OPG055 (Protein OPG055), Vaccinia virus

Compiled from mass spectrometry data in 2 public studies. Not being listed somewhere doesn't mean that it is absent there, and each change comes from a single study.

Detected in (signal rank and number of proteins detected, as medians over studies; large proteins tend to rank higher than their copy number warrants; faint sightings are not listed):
  HFFF-TERT fibroblasts (Homo sapiens with Vaccinia virus): rank 3000 of 8100 (1 study)

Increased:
  vaccinia virus 4 h vs 18 h mock, in human HFFF-TERT fibroblasts: 8.9-fold (n=3)
  vaccinia virus 6 h vs 18 h mock, in human HFFF-TERT fibroblasts: 11-fold (n=3)
  vaccinia virus 8 h vs 18 h mock, in human HFFF-TERT fibroblasts: 10-fold (n=3)
  vaccinia virus 12 h vs 18 h mock, in human HFFF-TERT fibroblasts: 6-fold (n=3); this study has 3 more such comparisons
  vvDD-IL15 vaccinia virus infection vs mock, in human PANC-1 pancreatic carcinoma cells: 12-fold (n=4)
  vvDD-IL2 vaccinia virus infection vs mock, in human PANC-1 pancreatic carcinoma cells: 13-fold (n=4)

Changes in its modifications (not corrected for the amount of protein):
  S16 and/or S19 phosphorylation (Q80HX7): vvDD-IL2 vaccinia virus infection vs mock, in human PANC-1 pancreatic carcinoma cells: 4.8-fold higher (n=4)
  S21 phosphorylation (Q80HX7): vvDD-IL2 vaccinia virus infection vs mock, in human PANC-1 pancreatic carcinoma cells: 7.5-fold higher (n=4)